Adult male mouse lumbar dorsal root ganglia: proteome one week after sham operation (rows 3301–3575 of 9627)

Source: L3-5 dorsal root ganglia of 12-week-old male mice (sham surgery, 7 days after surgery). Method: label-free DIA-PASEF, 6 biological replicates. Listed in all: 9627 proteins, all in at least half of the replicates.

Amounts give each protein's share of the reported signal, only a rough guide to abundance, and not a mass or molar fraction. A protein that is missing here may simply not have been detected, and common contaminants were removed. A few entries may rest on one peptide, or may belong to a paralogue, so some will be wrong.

DNA-directed RNA polymerase II subunit RPB1 (Polr2a): 49 ppm; Melanoma-associated antigen D1 (Maged1): 49 ppm; Trafficking protein particle complex subunit 10 (Trappc10): 49 ppm; Magnesium transporter MRS2 homolog, mitochondrial (Mrs2): 49 ppm; Phosphatidylinositol-3,5-bisphosphate 3-phosphatase MTMR6 (Mtmr6): 49 ppm; Insulin-like growth factor-binding protein 7 (Igfbp7): 49 ppm; AMP deaminase 3 (Ampd3): 49 ppm; Store-operated calcium entry-associated regulatory factor (Saraf): 49 ppm; Signal transducer and activator of transcription 2 (Stat2): 49 ppm; Transcription factor 20 (Tcf20): 49 ppm; Oxysterol-binding protein-related protein 10 (Osbpl10/Osbpl11): 49 ppm; Secreted frizzled-related protein 3 (Frzb): 49 ppm; Plasma membrane calcium-transporting ATPase 2 (Atp2b2): 49 ppm; La-related protein 4B (Larp4b): 49 ppm; SEC14-like protein 2 (Sec14l2): 49 ppm; Melanoma inhibitory activity protein 2 (Mia2): 49 ppm; Unconventional myosin-VI (Myo6): 49 ppm; NADH dehydrogenase [ubiquinone] 1 alpha subcomplex subunit 3 (Ndufa3): 49 ppm; Phosphopentomutase (Pgm2): 48 ppm; Membrane-associated guanylate kinase, WW and PDZ domain-containing protein 1 (Magi1): 48 ppm; Peripheral plasma membrane protein CASK (Cask): 48 ppm; Soluble lamin-associated protein of 75 kDa (Fam169a): 48 ppm; Stonin-2 (Ston2): 48 ppm; Immunoglobulin kappa chain variable 6-17 (Igkv6-17): 48 ppm; Importin-9 (Ipo9): 48 ppm; Methylmalonyl-CoA epimerase, mitochondrial (Mcee): 48 ppm; Diacylglycerol kinase epsilon (Dgke): 48 ppm.
COMM domain-containing protein 1 (Commd1): 48 ppm; Transmembrane protein 126A (Tmem126a): 48 ppm; Lysine-specific histone demethylase 1A (Kdm1a): 48 ppm; Metalloreductase STEAP4 (Steap4): 48 ppm; Elongator complex protein 3 (Elp3): 48 ppm; Monoacylglycerol lipase ABHD6 (Abhd6): 48 ppm; Neural cell adhesion molecule 2 (Ncam2): 48 ppm; H/ACA ribonucleoprotein complex subunit 1 (Gar1): 48 ppm; CD2-associated protein (Cd2ap): 48 ppm; Junctional adhesion molecule A (F11r): 48 ppm; Solute carrier family 66 member 2 (Slc66a2): 48 ppm; Telomeric repeat-binding factor 2 (Terf2): 48 ppm; Epimerase family protein SDR39U1 (Sdr39u1): 48 ppm; Pyruvate dehydrogenase phosphatase regulatory subunit, mitochondrial (Pdpr): 48 ppm; Serine/threonine-protein kinase N1 (Pkn1): 48 ppm; Vacuolar protein sorting-associated protein 11 homolog (Vps11): 48 ppm; Actin nucleation-promoting factor WASL (Wasl): 48 ppm; Leucine zipper protein 1 (Luzp1): 48 ppm; Vitamin K epoxide reductase complex subunit 1-like protein 1 (Vkorc1l1): 48 ppm; Cell division cycle and apoptosis regulator protein 1 (Ccar1): 48 ppm; Peptidyl-prolyl cis-trans isomerase NIMA-interacting 4 (Pin4): 48 ppm; E3 ubiquitin-protein ligase DTX3L (Dtx3l): 48 ppm; Phosphoribosylformylglycinamidine synthase (Pfas): 48 ppm; COP9 signalosome complex subunit 7b (Cops7b): 48 ppm; Nucleolar RNA helicase 2 (Ddx21): 48 ppm; Carboxypeptidase Q (Cpq): 48 ppm; ADP-sugar pyrophosphatase (Nudt5): 48 ppm.
Aldose reductase-related protein 2 (Akr1b8): 48 ppm; Calcium uptake protein 3, mitochondrial (Micu3): 48 ppm; GDP-mannose 4,6 dehydratase (Gmds): 48 ppm; Serine/threonine-protein kinase 38-like (Stk38l): 48 ppm; Dipeptidyl peptidase 1 (Ctsc): 48 ppm; CUGBP Elav-like family member 6 (Celf6): 48 ppm; Sorting nexin-10 (Snx10): 48 ppm; Tripartite motif-containing protein 3 (Trim3): 48 ppm; Myeloid leukemia factor 2 (Mlf2): 48 ppm; Laminin subunit gamma-3 (Lamc3): 48 ppm; Acyl-coenzyme A thioesterase 11 (Acot11): 48 ppm; Serine/threonine-protein phosphatase 2A 55 kDa regulatory subunit B delta isoform (Ppp2r2d): 48 ppm; Activator of 90 kDa heat shock protein ATPase homolog 2 (Ahsa2): 48 ppm; Sodium/hydrogen exchanger 9 (Slc9a9): 48 ppm; Calponin-1 (Cnn1): 48 ppm; Probable arginine--tRNA ligase, mitochondrial (Rars2): 48 ppm; Membrane-bound glycerophospholipid O-acyltransferase 2 (Mboat2): 48 ppm; DDB1- and CUL4-associated factor 8 (Dcaf8): 48 ppm; 1,5-anhydro-D-fructose reductase (Akr1e2): 48 ppm; Regulating synaptic membrane exocytosis protein 2 (Rims2): 48 ppm; High mobility group nucleosome-binding domain-containing protein 5 (Hmgn5): 48 ppm; RNA-binding protein Ro60 (RO60): 48 ppm; SNW domain-containing protein 1 (Snw1): 47 ppm; Ethanolamine kinase 1 (Etnk1): 47 ppm; Nuclear receptor coactivator 7 (Ncoa7): 47 ppm; GPI-anchor transamidase component PIGT (Pigt): 47 ppm; Probable cytosolic iron-sulfur protein assembly protein CIAO1 (Ciao1): 47 ppm.
LanC-like protein 2 (Lancl2): 47 ppm; Constitutive coactivator of PPAR-gamma-like protein 2 (Fam120c): 47 ppm; Negative elongation factor D (Nelfcd): 47 ppm; Elongator complex protein 1 (Elp1): 47 ppm; Ceramide synthase 4 (Cers4): 47 ppm; WD repeat-containing protein 11 (Wdr11): 47 ppm; Transmembrane protein 161B (Tmem161b): 47 ppm; Transmembrane protein 160 (Tmem160): 47 ppm; Polyprenal reductase (Srd5a3): 47 ppm; Small ribosomal subunit protein uS15m (Mrps15): 47 ppm; Protein disulfide-isomerase A5 (Pdia5): 47 ppm; Intersectin-1 (Itsn1): 47 ppm; Glypican-4 (Gpc4/Gpc6): 47 ppm; Transducin beta-like protein 3 (Tbl3): 47 ppm; Protein CEBPZOS (Cebpzos): 47 ppm, found in 3 of 6; Phospholipid transfer protein C2CD2L (C2cd2l): 47 ppm; 1-acyl-sn-glycerol-3-phosphate acyltransferase alpha (Agpat1): 47 ppm; Myocardin-related transcription factor B (Mrtfb): 47 ppm; GRIP and coiled-coil domain-containing protein 1 (Gcc1): 47 ppm; Uridine-cytidine kinase 1 (Uck1): 47 ppm; ADP-ribosylation factor GTPase-activating protein 3 (Arfgap3): 47 ppm; FACT complex subunit SPT16 (Supt16h): 47 ppm; Protein transport protein Sec16A (Sec16a): 47 ppm; Guanine nucleotide-binding protein G(I)/G(S)/G(O) subunit gamma-2 (Gng2): 47 ppm; Plexin-A1 (Plxna1): 47 ppm; Magnesium-dependent phosphatase 1 (Mdp1): 47 ppm; Guanylate-binding protein 1 (Gbp1/Gbp2): 47 ppm.
5'-AMP-activated protein kinase subunit gamma-1 (Prkag1): 47 ppm; KH domain-containing, RNA-binding, signal transduction-associated protein 3 (Khdrbs3): 47 ppm; Rbm10: 47 ppm; Conserved oligomeric Golgi complex subunit 2 (Cog2): 47 ppm; Cilia- and flagella-associated protein 410 (Cfap410): 47 ppm; Vitamin K epoxide reductase complex subunit 1 (Vkorc1): 47 ppm; Tubulin--tyrosine ligase-like protein 12 (Ttll12): 47 ppm; Coiled-coil-helix-coiled-coil-helix domain-containing protein 2 (Chchd2): 47 ppm; Septin-4 (Septin4): 47 ppm; Syntaxin-5 (Stx5): 47 ppm; Ubiquitin carboxyl-terminal hydrolase MINDY-3 (Mindy3): 47 ppm; Immunoglobulin heavy constant mu (Ighm): 47 ppm; Serine/threonine-protein kinase B-raf (Braf/Raf1): 47 ppm; GTP-binding protein 1 (Gtpbp1): 47 ppm; Large ribosomal subunit protein uL18m (Mrpl18): 47 ppm; Nuclear pore complex protein Nup133 (Nup133): 47 ppm; Adenylate cyclase type 3 (Adcy3): 46 ppm; Zinc finger CCCH domain-containing protein 15 (Zc3h15): 46 ppm; FAD synthase (Flad1): 46 ppm; Peptidyl-prolyl cis-trans isomerase G (Ppig): 46 ppm; SH3 domain-binding protein 4 (Sh3bp4): 46 ppm; Ubiquitin-conjugating enzyme E2 variant 3 (Uevld): 46 ppm; Cytochrome c oxidase assembly factor 3 homolog, mitochondrial (Coa3): 46 ppm; E3 ubiquitin-protein ligase Hakai (Cbll1): 46 ppm; Steryl-sulfatase (Sts): 46 ppm; Signal recognition particle 19 kDa protein (Srp19): 46 ppm; Protein argonaute-1 (Ago1/Ago2): 46 ppm.
Protein S100-A16 (S100a16): 46 ppm; Coiled-coil domain-containing protein 22 (Ccdc22): 46 ppm; Protein tyrosine phosphatase type IVA 1 (Ptp4a1/Ptp4a2): 46 ppm; HBS1-like protein (Hbs1l): 46 ppm; Oxygen-dependent coproporphyrinogen-III oxidase, mitochondrial (Cpox): 46 ppm; Protein SON (Son): 46 ppm; ADP-ribosylation factor-binding protein GGA1 (Gga1): 46 ppm; Excitatory amino acid transporter 1 (Slc1a3): 46 ppm; Lipase maturation factor 1 (Lmf1): 46 ppm; CDP-diacylglycerol--glycerol-3-phosphate 3-phosphatidyltransferase, mitochondrial (Pgs1): 46 ppm; Threonine--tRNA ligase, mitochondrial (Tars2): 46 ppm; Misshapen-like kinase 1 (Mink1): 46 ppm; Phosphofurin acidic cluster sorting protein 2 (Pacs2): 46 ppm; Cyclin-G-associated kinase (Gak): 46 ppm; Trans-1,2-dihydrobenzene-1,2-diol dehydrogenase (Dhdh): 46 ppm; Katanin p60 ATPase-containing subunit A-like 1 (Katnal1): 46 ppm; Coiled-coil domain-containing protein 127 (Ccdc127): 46 ppm; SWI/SNF-related matrix-associated actin-dependent regulator of chromatin subfamily A member 2 (Smarca2/Smarca4): 46 ppm; Protein phosphatase 1 regulatory subunit 1C (Ppp1r1c): 46 ppm; RNA-binding Raly-like protein (Ralyl): 46 ppm; P2X purinoceptor 3 (P2rx3): 46 ppm; AP-1 complex subunit sigma-2 (Ap1s2): 46 ppm; GPI-anchor transamidase (Pigk): 46 ppm; V-type proton ATPase subunit F (Atp6v1f): 46 ppm; ADP-ribosylation factor-related protein 1 (Arfrp1): 46 ppm; Zinc finger RNA-binding protein (Zfr): 46 ppm; TGF-beta-activated kinase 1 and MAP3K7-binding protein 1 (Tab1): 46 ppm.
Double zinc ribbon and ankyrin repeat-containing protein 1 (Dzank1): 46 ppm; Cytochrome b-c1 complex subunit 10 (Uqcr11): 46 ppm; Metastasis-associated protein MTA1 (Mta1/Mta2/Mta3): 46 ppm; Large ribosomal subunit protein mL41 (Mrpl41): 46 ppm; Vesicle-associated membrane protein 8 (Vamp8): 46 ppm; Nuclear pore complex protein Nup88 (Nup88): 46 ppm; Haptoglobin (Hp): 46 ppm; Tumor necrosis factor alpha-induced protein 8-like protein 1 (Tnfaip8l1): 46 ppm; Transcription elongation regulator 1 (Tcerg1): 46 ppm; Pleckstrin homology domain-containing family A member 6 (Plekha6): 46 ppm; Ribosomal L1 domain-containing protein 1 (Rsl1d1): 46 ppm; Ras-related protein Rab-3C (Rab3c): 46 ppm; Serine/threonine-protein kinase MRCK beta (Cdc42bpb): 46 ppm; Retinal dehydrogenase 2 (Aldh1a2): 46 ppm; Prefoldin subunit 5 (Pfdn5): 46 ppm; Proteasome activator complex subunit 3 (Psme3): 46 ppm; F-box only protein 22 (Fbxo22): 46 ppm; Uveal autoantigen with coiled-coil domains and ankyrin repeats (Uaca): 46 ppm; Prefoldin subunit 6 (Pfdn6): 45 ppm; Protein Dr1 (Dr1): 45 ppm; Arginase-1 (Arg1): 45 ppm; Nuclear pore complex protein Nup54 (Nup54): 45 ppm; Phosphatidylglycerophosphatase and protein-tyrosine phosphatase 1 (Ptpmt1): 45 ppm; Fas apoptotic inhibitory molecule 1 (Faim): 45 ppm; Mitochondrial inner membrane protein Mpv17 (Mpv17): 45 ppm; Inositol polyphosphate-4-phosphatase type I A (Inpp4a): 45 ppm; Ubiquitin carboxyl-terminal hydrolase 4 (Usp4): 45 ppm.
Breakpoint cluster region protein (Bcr): 45 ppm; N-acetylglucosamine-6-sulfatase (Gns): 45 ppm; Activity-dependent neuroprotector homeobox protein (Adnp): 45 ppm; Protein GOLM2 (Golm2): 45 ppm; Complement C1q subcomponent subunit C (C1qc): 45 ppm; Ubiquitin-conjugating enzyme E2 R2 (Ube2r2): 45 ppm; Eukaryotic translation initiation factor 4E type 3 (Eif4e3): 45 ppm; Armadillo-like helical domain-containing protein 3 (Armh3): 45 ppm; Kinesin-associated protein 3 (Kifap3): 45 ppm; RNA-binding protein 26 (Rbm26): 45 ppm; Mitochondrial fission factor (Mff): 45 ppm; Abl interactor 2 (Abi2): 45 ppm; WASH complex subunit 2 (Washc2): 45 ppm; Four and a half LIM domains protein 3 (Fhl3): 45 ppm; Versican core protein (Vcan): 45 ppm; SLIT-ROBO Rho GTPase-activating protein 3 (Srgap3): 45 ppm; Calcium homeostasis endoplasmic reticulum protein (Cherp): 45 ppm; Secretory carrier-associated membrane protein 4 (Scamp4): 45 ppm; SWI/SNF-related matrix-associated actin-dependent regulator of chromatin subfamily A member 1 (Smarca1/Smarca5): 45 ppm; U4/U6 small nuclear ribonucleoprotein Prp4 (Prpf4): 45 ppm; Mitochondrial inner membrane protein OXA1L (Oxa1l): 45 ppm; ATP synthase F(0) complex subunit a (Mtatp6): 45 ppm; Target of rapamycin complex subunit LST8 (Mlst8): 45 ppm; Replication protein A 14 kDa subunit (Rpa3): 45 ppm; GDP-fucose protein O-fucosyltransferase 1 (Pofut1): 45 ppm; Troponin T, fast skeletal muscle (Tnnt3): 45 ppm; 2-oxoglutarate and iron-dependent oxygenase domain-containing protein 3 (Ogfod3): 45 ppm.
SURP and G-patch domain-containing protein 2 (Sugp2): 45 ppm; Golgin subfamily A member 3 (Golga3): 45 ppm; Protein FAM114A2 (Fam114a2): 45 ppm; Transmembrane protein 245 (Tmem245): 45 ppm; Zinc finger protein 219 (Znf219): 45 ppm; Mth938 domain-containing protein (Aamdc): 45 ppm; BUB3-interacting and GLEBS motif-containing protein ZNF207 (Znf207): 45 ppm; Protein BUD31 homolog (Bud31): 45 ppm; MAP/microtubule affinity-regulating kinase 3 (Mark3): 45 ppm; Aldehyde dehydrogenase family 3 member B1 (Aldh3b1): 45 ppm; Huntingtin-interacting protein 1-related protein (Hip1r): 45 ppm; Cadherin EGF LAG seven-pass G-type receptor 3 (Celsr3): 45 ppm; ER membrane protein complex subunit 5 (Mmgt1): 45 ppm; Immunoglobulin-binding protein 1 (Igbp1): 44 ppm; Exocyst complex component 8 (Exoc8): 44 ppm; DNA topoisomerase 3-beta-1 (Top3b): 44 ppm; Peroxisomal targeting signal 1 receptor (Pex5): 44 ppm; Rho guanine nucleotide exchange factor 17 (Arhgef17): 44 ppm; V-type proton ATPase subunit G 2 (Atp6v1g2): 44 ppm; Adenosine 5'-monophosphoramidase HINT3 (Hint3): 44 ppm; Bis(5'-adenosyl)-triphosphatase enpp4 (Enpp4): 44 ppm; Protein phosphatase 1L (Ppm1l): 44 ppm; Ras-related protein Rab-24 (Rab24): 44 ppm; Beta-1,3-glucosyltransferase (B3glct): 44 ppm; 3-oxoacyl-[acyl-carrier-protein] reductase (Cbr4): 44 ppm; Disco-interacting protein 2 homolog A (Dip2a): 44 ppm; Secretogranin-3 (Scg3): 44 ppm.
Methyltransferase-like 26 (Mettl26): 44 ppm; Complement component C8 gamma chain (C8g): 44 ppm; C-type lectin domain family 2 member L (Clec2l): 44 ppm; Actin-associated protein FAM107A (Fam107a): 44 ppm; Histone H3.1 (H3c1/H3c2): 44 ppm, found in 5 of 6; Peptidyl-prolyl cis-trans isomerase H (Ppih): 44 ppm; Proliferating cell nuclear antigen (Pcna): 44 ppm; YLP motif-containing protein 1 (Ylpm1): 44 ppm; Sulfiredoxin-1 (Srxn1): 44 ppm; Inosine-5'-monophosphate dehydrogenase 1 (Impdh1): 44 ppm; N-acetylgalactosamine kinase (Galk2): 44 ppm; High mobility group protein B3 (Hmgb3): 44 ppm; Protein HTATIP2 (Htatip2): 44 ppm; Germinal-center associated nuclear protein (Mcm3ap): 44 ppm; c-Myc-binding protein (Mycbp): 44 ppm; FAST kinase domain-containing protein 4 (Tbrg4): 44 ppm; Histone deacetylase 2 (Hdac2): 44 ppm; Contactin-2 (Cntn2): 44 ppm; Guanine nucleotide-binding protein subunit beta-5 (Gnb5): 44 ppm; Solute carrier family 41 member 1 (Slc41a1): 44 ppm; Dynein light chain Tctex-type 1 (Dynlt1): 44 ppm; Protein YIPF4 (Yipf4): 44 ppm; Sodium- and chloride-dependent GABA transporter 3 (Slc6a11): 44 ppm; Armadillo repeat-containing protein 10 (Armc10): 44 ppm; Neuronal-specific septin-3 (Septin3): 44 ppm; Required for meiotic nuclear division protein 1 homolog (Rmnd1): 44 ppm; Cleavage stimulation factor subunit 1 (Cstf1): 44 ppm.
Neurabin-2 (Ppp1r9b): 44 ppm; Serine/threonine-protein kinase A-Raf (Araf): 44 ppm; Tyrosine-protein kinase HCK (Hck): 44 ppm; Anoctamin-10 (Ano10): 44 ppm; Hsp90 co-chaperone Cdc37-like 1 (Cdc37l1): 44 ppm.